## Felis catus Enoyl-CoA hydratase 1 (ECH1) [A0ABI8AAK7]

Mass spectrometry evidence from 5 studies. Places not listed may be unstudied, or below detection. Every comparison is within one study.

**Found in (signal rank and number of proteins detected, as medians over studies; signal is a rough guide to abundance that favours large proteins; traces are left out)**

• heart	#87 of 530 (1 study)
• renal cortex	#260 of 2600 (1 study)
• oocytes	#380 of 3200 (1 study)
• skeletal muscle	#530 of 2100 (1 study)
• renal medulla	#590 of 2400 (1 study)
• brain	#500 of 1300 (1 study)
• connective tissue	#1100 of 1800 (1 study)